# Mus musculus Tifa – TRAF-interacting protein with FHA domain-containing protein A [Q793I8]

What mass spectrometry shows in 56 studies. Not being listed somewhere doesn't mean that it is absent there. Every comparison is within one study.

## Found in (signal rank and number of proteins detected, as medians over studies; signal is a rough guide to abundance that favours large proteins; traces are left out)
- bone marrow pro/pre-B cells	rank 660 of 4200 (1 study)
- bone marrow stromal cells	rank 530 of 800 (1 study)
- pre-B cells	rank 1200 of 3000 (2 studies, 350 to 2000)
- cultured microglia	rank 1800 of 7000 (1 study)
- spinal cord macrophages	rank 2200 of 8400 (1 study)
- microglia	rank 2000 of 6300 (7 studies, 1500 to 4100)
- peritoneal macrophages	rank 2200 of 6800 (1 study)
- Hoxb8-derived macrophages	rank 2000 of 5100 (2 studies, 1800 to 2200)
- B cells	rank 2600 of 7500 (1 study)
- reticulocytes	rank 1300 of 1900 (1 study)
- colon	rank 3100 of 8700 (2 studies, 2500 to 3600)
- preosteoclasts	rank 2500 of 5600 (1 study)
- forearm bone	rank 2800 of 6400 (1 study)
- calvaria	rank 2400 of 4600 (1 study)
- femur	rank 2900 of 6200 (1 study)
- bone marrow inflammatory monocytes	rank 3000 of 6700 (1 study)
- lineage-negative bone marrow cells	rank 2500 of 4000 (1 study)
- alveolar macrophages	rank 2500 of 4000 (1 study)
- immortalized macrophages	rank 2800 of 4900 (1 study)
- pelvis	rank 3100 of 6100 (1 study)
- splenic red pulp macrophages	rank 3400 of 6400 (1 study)
- bone marrow	rank 3800 of 7600 (2 studies, 3500 to 4100)
- spleen	rank 4000 of 8400 (4 studies, 3500 to 5000)
- bone marrow-derived macrophages	rank 3500 of 6200 (3 studies, 2600 to 3600)
- Paneth cells	rank 3000 of 4600 (1 study)
- BV-2 cells	rank 4000 of 8100 (1 study)
- AML cells	rank 3600 of 5600 (1 study)
- liver	rank 3900 of 5700 (3 studies, 3800 to 5600)
- jejunum	rank 4500 of 7600 (2 studies, 2300 to 6700)
- forebrain	rank 5000 of 7600 (1 study)
- colon epithelial cells	rank 5100 of 7700 (1 study)
- large intestine	rank 5100 of 7300 (1 study)
- gonadal white adipocytes	rank 5300 of 7600 (1 study)

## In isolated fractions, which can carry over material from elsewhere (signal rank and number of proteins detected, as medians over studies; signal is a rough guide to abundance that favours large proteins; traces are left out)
- bone marrow, cytoplasm	rank 2100 of 7300 (1 study)

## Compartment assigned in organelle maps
- cytoplasm	liver

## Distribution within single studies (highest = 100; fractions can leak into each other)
- cultured microglia 100, microglia 81, BV-2 cells 19

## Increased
- splenic CD23+ B cells from mice, purified and stimulated in vitro | TLR9 ligand added vs none, in wild-type B cells stimulated with anti-IgM and anti-CD40 | 1.6-fold (n=4)
- splenic CD23+ B cells from mice, purified and stimulated in vitro | TLR9 ligand added vs none, in Rock1 knockout B cells stimulated with anti-IgM and anti-CD40 | 1.6-fold (n=4)
- bone marrow-derived macrophages differentiated in vitro with M-CSF from C57BL/6J mice | LPS (10 ng/ml, 24 h) vs untreated | 1.7-fold (n=4)
- decellularized extracellular matrix of colon from mice | DSS colitis day 10 vs healthy | 2.9-fold (n=5)
- EpCAM+ colonic epithelial cells sorted from distal colon of C57BL/6 mice | wild-type C. rodentium-attached cells (6 dpi) vs uninfected | 2.8-fold (n=3)
- EpCAM+ colonic epithelial cells sorted from distal colon of C57BL/6 mice | CRM12 C. rodentium-attached cells (6 dpi) vs uninfected | 2.4-fold (n=3)
- L3-5 dorsal root ganglia of 12-week-old male mice | spared nerve injury vs sham, 7 days after surgery | 1.6-fold (n=6)
- L3-5 dorsal root ganglia of 4-week-old female mice | spared nerve injury vs sham, 14 days after surgery | 1.6-fold (n=5)
- intestinal epithelial cells isolated from the colon of mice | wild-type Citrobacter rodentium infection vs uninfected | 4.3-fold (n=2)
- Lin-negative leukemia stem cells sorted from spleens of leukemic mice | Slc6a6 (TauT) knockout vs wild type | 4.5-fold (n=5)
- liver of mice | HPRT1 DsiRNA lipid nanoparticles vs no lipid nanoparticles, LDLR knockout | 2.6-fold (n=3)
- livers of adult female mice after 24 h fasting | hepatocyte Tsc1 knockout with RagA GTP vs wild type | 1.6-fold (n=4)
- liver of mice | advanced NASH (fibrotic) vs normal | 1.5-fold (n=8)
- liver of adult mice fed a high-fat, high-fructose, high-cholesterol (HFFC) diet | arachidonic acid-rich ARASCO oil diet vs standard HFFC diet, in Faah S268D knock-in mice | 1.7-fold (n=7)
- lung of adult C57BL/6J mice | bleomycin (21 days) vs PBS, in wild type | 1.4-fold (n=3)
- macrophages differentiated in culture from mouse Hoxb8 progenitors with M-CSF | LPS (100 ng/ml, 24 h) vs untrained | 2.5-fold (n=4)
- macrophages differentiated in culture from mouse Hoxb8 progenitors with M-CSF | poly(I:C) (10 µg/ml, 24 h) vs untrained | 2.6-fold (n=4)
- back skin of adult mice | imiquimod with vehicle gel vs vehicle gel only | 2.2-fold (n=6)

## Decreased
- primary B cells from mouse lymph nodes, activated in culture | LPS + IL-4 stimulation vs naive | quantified only in naive (n=3)
- CD19+ B cells sorted from lymph nodes of adult C57BL/6 mice | LPS and IL-4 (24 h) vs naive | quantified only in naive (n=3)
- B cells purified from lymph nodes of adult C57BL/6 mice | anti-CD40 + IL-4 (40 h) vs naive | quantified only in naive (n=3)
- B cells purified from lymph nodes of adult C57BL/6 mice | anti-IgM (40 h) vs naive | quantified only in naive (n=3)
- B cells purified from lymph nodes of adult C57BL/6 mice | anti-IgM + anti-CD40 (40 h) vs naive | quantified only in naive (n=3)
- B cells purified from lymph nodes of adult C57BL/6 mice | anti-IgM + anti-CD40 + IL-4 (40 h) vs naive | quantified only in naive (n=3)
- B cells purified from lymph nodes of adult C57BL/6 mice | anti-IgM + IL-4 (40 h) vs naive | quantified only in naive (n=3)
- sorted CD45-intermediate B220-intermediate IgM-negative pro- and pre-B cell precursors from bone marrow of mice | leukemia with homozygous mutant IL7R vs control pro/pre-B cells | 2.7-fold (n=3)
- EpCAM+ colonic epithelial cells sorted from distal colon of C57BL/6 mice | C. rodentium-attached vs non-attached cells, wild-type infection at 6 dpi | 1.9-fold (n=3)
- EpCAM+ colonic epithelial cells sorted from distal colon of C57BL/6 mice | C. rodentium-attached vs non-attached cells, CRM12 infection at 6 dpi | 1.6-fold (n=3)
- sorted blood reticulocytes of mice | Ube2h conditional knockout (Vav1-Cre) vs wild type | 1.4-fold (n=3)
- sorted blood reticulocytes of mice | Maea conditional knockout (Vav1-Cre) vs wild type | 1.7-fold (n=2)
- subcutaneous white adipose tissue of male C57BL/6J mice | cold (5 °C) vs thermoneutral (30 °C), 3 weeks | 1.6-fold (n=5)

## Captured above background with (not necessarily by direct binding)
- nucleic acid affinity pull-downs from lysates of mouse RAW 264.7 macrophages | 5' cap ssRNA vs 5' hydroxyl ssRNA | quantified only in ssRNA-CAP (n=4)
- nucleic acid affinity pull-downs from lysates of mouse RAW 264.7 macrophages | 5' cap0 ssRNA vs 5' hydroxyl ssRNA | quantified only in ssRNA-CAP0 (n=4)